# EGM_16789 (Prostaglandin reductase 2) in Macaca fascicularis

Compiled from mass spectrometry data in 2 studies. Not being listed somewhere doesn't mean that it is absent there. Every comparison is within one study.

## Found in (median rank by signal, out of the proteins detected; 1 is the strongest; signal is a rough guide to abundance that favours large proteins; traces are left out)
liver  #930 of 4300 (1 study)
spinal cord  #1800 of 5200 (1 study)
cerebral cortex  #2900 of 5300 (1 study)